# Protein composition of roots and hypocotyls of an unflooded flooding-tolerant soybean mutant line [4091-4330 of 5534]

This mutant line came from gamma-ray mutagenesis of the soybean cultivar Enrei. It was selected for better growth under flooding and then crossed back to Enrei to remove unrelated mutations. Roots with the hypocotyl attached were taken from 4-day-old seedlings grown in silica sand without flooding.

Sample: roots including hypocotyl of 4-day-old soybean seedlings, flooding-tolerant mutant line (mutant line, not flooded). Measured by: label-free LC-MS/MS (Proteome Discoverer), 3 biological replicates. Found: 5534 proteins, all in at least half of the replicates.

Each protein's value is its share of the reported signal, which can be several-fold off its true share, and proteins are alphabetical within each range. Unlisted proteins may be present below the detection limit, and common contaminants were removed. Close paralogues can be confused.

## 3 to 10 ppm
id	name
C6FF81	Non-specific serine/threonine protein kinase
C6SWQ4	Proteasome subunit beta
C6SXR9	Elongation factor P
C6SY72	SWIB domain-containing protein
C6SZI6	Lipocln_cytosolic_FA-bd_dom domain-containing protein
C6T2F0	CAP-Gly domain-containing protein
C6T2R8	glutathione transferase
C6T306	60S ribosomal protein L18a
C6T5T1	Plant basic secretory protein (BSP) family protein
C6T6Y4	C3H1-type domain-containing protein
C6T828	Short-chain dehydrogenase/reductase
C6T9H7	S-methyl-5-thioribose kinase
C6TBD2	Vacuolar protein sorting-associated protein 28 homolog
C6TBR0	Xanthoxin dehydrogenase
C6TCG3	PLAT domain-containing protein
C6TEZ9	LisH domain-containing protein
C6TGL6	Transmembrane protein 33 homolog
C6TIG1	Ribosome-recycling factor, chloroplastic
C6TIL1	Probable 6-phosphogluconolactonase
C6TIV2	Isoliquiritigenin 2'-O-methyltransferase
C6TK51	Photosystem II 22 kDa protein, chloroplastic
C6TLE7	Nitrile-specifier protein 5
C6TMK9	Uncharacterized protein
C6TNB6	Transaldolase
C6TND4	RRM domain-containing protein
CAD1	PKS_ER domain-containing protein
CDPK	Calcium dependent protein kinase
copz2	Coatomer subunit zeta
DHFR-TS	Bifunctional dihydrofolate reductase-thymidylate synthase
GLYMA_01G206200	Ubiquitin carboxyl-terminal hydrolase
GLYMA_02G113900	ANK_REP_REGION domain-containing protein
GLYMA_02G234500	Tyrosine--tRNA ligase
GLYMA_02G257200	Phosphoinositide phospholipase C
GLYMA_03G059600	ADH_N domain-containing protein
GLYMA_03G144500	Uncharacterized protein
GLYMA_03G181600	Phenylalanine ammonia-lyase
GLYMA_04G003200	Aquaporin PIP2-1
GLYMA_04G174800	Plasma membrane ATPase
GLYMA_04G221900	S1 motif domain-containing protein
GLYMA_05G063900	Enoyl-CoA hydratase
GLYMA_05G238000	40S ribosomal protein S7
GLYMA_06G098700	HECT-type E3 ubiquitin transferase
GLYMA_06G147600	Protein kinase domain-containing protein
GLYMA_07G041100	Exocyst subunit Exo70 family protein
GLYMA_07G139900	glutathione transferase
GLYMA_07G152800	Importin N-terminal domain-containing protein
GLYMA_08G133800	Ras-related protein Rab11A
GLYMA_08G223200	RRM domain-containing protein
GLYMA_09G011100	Inositol-1-monophosphatase
GLYMA_09G021200	CAP-Gly domain-containing protein
GLYMA_09G189200	Aldedh domain-containing protein
GLYMA_09G200700	Exostosin domain-containing protein
GLYMA_09G240600	Uncharacterized protein
GLYMA_10G176400	SHSP domain-containing protein
GLYMA_10G289800	Elongator complex protein 1
GLYMA_11G193800	Carboxypeptidase
GLYMA_12G020800	30S ribosomal protein S9
GLYMA_12G072500	Arogenate dehydratase
GLYMA_12G151400	Thioredoxin domain-containing protein
GLYMA_13G331300	Malectin_like domain-containing protein
GLYMA_16G079500	DUF7722 domain-containing protein
GLYMA_16G092800	60S ribosomal protein L13a
GLYMA_16G217300	Uncharacterized protein
GLYMA_17G045500	Eukaryotic translation initiation factor 3 subunit K
GLYMA_17G083700	Phenylalanyl-tRNA synthetase beta subunit
GLYMA_17G091300	RNase III domain-containing protein
GLYMA_18G017600	ABC transporter D family member 1
GLYMA_18G105500	Uncharacterized protein
GLYMA_20G057600	NADH-cytochrome b5 reductase
GLYMA_20G124000	BRO1 domain-containing protein
GLYMA_U001900	Carboxypeptidase
GMP2	NTP_transferase domain-containing protein
Gmpdiq-1a	Sulfhydryl oxidase
hemG	Protoporphyrinogen oxidase
HIR1	PHB domain-containing protein
L1	Cysteine proteinase inhibitor
LOC100305375	Uncharacterized protein
LOC100306352	U6 snRNA-associated Sm-like protein LSm1
LOC100500022	Ribosomal_L6e_N domain-containing protein
LOC100500478	Nucleoside diphosphate kinase
LOC100500562	Trm112p-like protein
LOC100527095	Phosphoglycerate mutase-like protein 1
LOC100527197	Usp domain-containing protein
LOC100527411	Uncharacterized protein
LOC100775382	NmrA domain-containing protein
LOC100775674	Hexosyltransferase
LOC100775998	Translation initiation factor eIF2B subunit delta
LOC100776213	F-box domain-containing protein
LOC100776416	Glycosyltransferase
LOC100776785	MBD domain-containing protein
LOC100777365	PCI domain-containing protein
LOC100777597	Uncharacterized protein
LOC100777607	J domain-containing protein
LOC100777703	Glutaredoxin domain-containing protein
LOC100777751	Thioredox_DsbH domain-containing protein
LOC100777952	Protein FATTY ACID EXPORT 1, chloroplastic
LOC100778453	FHA domain-containing protein
LOC100778482	Xyloglucan endotransglucosylase/hydrolase
LOC100779047	RPOLD domain-containing protein
LOC100779145	Phenylalanyl-tRNA synthetase
LOC100779149	Vacuolar protein sorting-associated protein 51 homolog
LOC100779176	Glycosyltransferase
LOC100779280	Uncharacterized protein
LOC100779534	DNA gyrase subunit B
LOC100779598	PMR5N domain-containing protein
LOC100780151	CRAL-TRIO domain-containing protein
LOC100780497	Mitochondrial acidic protein MAM33
LOC100780958	t-SNARE coiled-coil homology domain-containing protein
LOC100781444	Uncharacterized protein
LOC100782139	Peptidase A1 domain-containing protein
LOC100782402	NTP_transferase domain-containing protein
LOC100782999	K Homology domain-containing protein
LOC100783075	Procollagen-proline 4-dioxygenase
LOC100783662	NOT2_3_5 domain-containing protein
LOC100784284	GRAM domain-containing protein
LOC100784318	Legumain prodomain domain-containing protein
LOC100784373	Auxin response factor
LOC100784481	Translocation protein SEC62
LOC100785627	Methyltransf_11 domain-containing protein
LOC100786017	Fe2OG dioxygenase domain-containing protein
LOC100786061	IAA-alanine resistance protein 1
LOC100786167	Lactamase_B domain-containing protein
LOC100786716	Eukaryotic translation initiation factor 3 subunit F
LOC100786801	Glycosyltransferase STELLO1
LOC100787265	Actin
LOC100787459	Chlorophyll synthase, chloroplastic
LOC100787545	RNA helicase
LOC100788562	Peroxidase
LOC100788589	Neutral ceramidase
LOC100788688	Fibrillarin
LOC100788780	Non-specific serine/threonine protein kinase
LOC100788807	Cation_ATPase_N domain-containing protein
LOC100789070	Epimerase domain-containing protein
LOC100789340	Cysteine desulfurase
LOC100789421	Uncharacterized protein
LOC100790416	Uncharacterized protein
LOC100790764	Assimilatory sulfite reductase (ferredoxin)
LOC100791015	Phosphoenolpyruvate carboxykinase (ATP)
LOC100791331	Rhodanese domain-containing protein
LOC100792137	UDP-glucose 4-epimerase
LOC100792529	USP domain-containing protein
LOC100793279	Vacuolar protein sorting-associated protein 11 homolog
LOC100793682	CULLIN_2 domain-containing protein
LOC100793755	PCI domain-containing protein
LOC100794266	xyloglucan 6-xylosyltransferase
LOC100794693	DUF7792 domain-containing protein
LOC100795205	Cation chloride cotransporter
LOC100796717	Glucose-1-phosphate adenylyltransferase
LOC100796740	Uncharacterized protein
LOC100796816	Kinesin motor domain-containing protein
LOC100797201	RING-type E3 ubiquitin transferase
LOC100798090	Uncharacterized protein
LOC100798193	Cellulose synthase
LOC100798741	Zinc finger ZPR1-type domain-containing protein
LOC100798825	Pentacotripeptide-repeat region of PRORP domain-containing protein
LOC100799218	Serine/threonine-protein phosphatase
LOC100799285	Abhydrolase_3 domain-containing protein
LOC100799449	Serine/threonine-protein phosphatase 2A 55 kDa regulatory subunit B
LOC100799721	Epimerase domain-containing protein
LOC100799836	ribose-phosphate diphosphokinase
LOC100800404	Large ribosomal subunit protein uL23m
LOC100801306	Arf-GAP domain-containing protein
LOC100801333	RRM domain-containing protein
LOC100801676	3-hydroxyisobutyryl-CoA hydrolase
LOC100801862	EngC GTPase domain-containing protein
LOC100802286	Protein TIC 22, chloroplastic
LOC100802432	Anamorsin homolog
LOC100802507	CCR4-NOT transcription complex subunit 10
LOC100802805	Eukaryotic translation initiation factor 3 subunit D
LOC100802879	Threonyl-tRNA synthetase
LOC100802915	Secoisolariciresinol dehydrogenase
LOC100803282	ENTH domain-containing protein
LOC100803385	Nsp1_C domain-containing protein
LOC100803908	GBF-interacting protein 1 N-terminal domain-containing protein
LOC100803949	Leucine zipper-EF-hand-containing transmembrane protein 1
LOC100804055	Endoglucanase
LOC100804187	Nodulin-related protein 1
LOC100804453	Protein CROWDED NUCLEI 4
LOC100805119	Protein kinase domain-containing protein
LOC100805556	Citrate synthase
LOC100805596	Uncharacterized protein
LOC100805745	UBA domain-containing protein
LOC100806107	Glucose-6-phosphate 1-dehydrogenase
LOC100806175	U-box domain-containing protein
LOC100806226	ABC transporter domain-containing protein
LOC100807674	Amidase domain-containing protein
LOC100807801	C2 domain-containing protein
LOC100807947	WD_REPEATS_REGION domain-containing protein
LOC100808863	Cytochrome b561 and DOMON domain-containing protein
LOC100808899	6-hydroxymethyl-7,8-dihydropterin pyrophosphokinase
LOC100808947	TPR_REGION domain-containing protein
LOC100809122	tRNA (guanine-N(7)-)-methyltransferase non-catalytic subunit
LOC100809243	Altered inheritance of mitochondria protein 24, mitochondrial
LOC100809275	PH domain-containing protein
LOC100809385	Dynamin GTPase
LOC100809450	CRAL-TRIO domain-containing protein
LOC100809851	tRNA-binding domain-containing protein
LOC100810089	PKS_ER domain-containing protein
LOC100810270	Lipoxygenase
LOC100810418	Uncharacterized protein
LOC100810976	CBS domain-containing protein
LOC100811265	Lysine ketoglutarate reductase trans-splicing related 1
LOC100811545	DNA helicase
LOC100811576	Microsomal prostaglandin E synthase 2
LOC100811678	BAT2 N-terminal domain-containing protein
LOC100811745	Crooked neck protein
LOC100811753	Nucleoside diphosphate kinase
LOC100811899	UDP-glucose:glycoprotein glucosyltransferase
LOC100812076	Tubulin-folding cofactor C
LOC100812215	CCR4-NOT transcription complex subunit 10
LOC100812554	MAR-binding filament-like protein 1-1
LOC100812681	Peptidase_S9 domain-containing protein
LOC100813266	Actin-related protein 7
LOC100813417	ABC transporter domain-containing protein
LOC100813786	RING-type E3 ubiquitin transferase
LOC100814721	Rhamnogalacturonan endolyase
LOC100814792	Proteasome inhibitor PI31 subunit
LOC100815059	PMR5N domain-containing protein
LOC100815221	AP-3 complex subunit delta
LOC100815245	Protein-serine/threonine phosphatase
LOC100815261	GBF-interacting protein 1 N-terminal domain-containing protein
LOC100816041	Uncharacterized protein
LOC100816686	PMEI domain-containing protein
LOC100816854	Reticulon-like protein
LOC100816956	NADH dehydrogenase [ubiquinone] 1 alpha subcomplex assembly factor 3
LOC100816975	RanBD1 domain-containing protein
LOC100817017	Mg-por_mtran_C domain-containing protein
LOC100817075	AP-1 complex subunit gamma
LOC100819194	LEA_2 domain-containing protein
LOC100819324	Plasma membrane ATPase
LOC100819942	HATPase_c domain-containing protein
LOC100819985	Lipase_GDSL domain-containing protein
LOC100820244	J domain-containing protein
LOC100820340	Peroxidase
LOC100820353	AAA domain-containing protein
LOC102665546	galactinol--sucrose galactosyltransferase
loxB2	Lipoxygenase
maf1	MFP1 attachment factor 1
PEPC4	Phosphoenolpyruvate carboxylase
SPK-1	Protein kinase domain-containing protein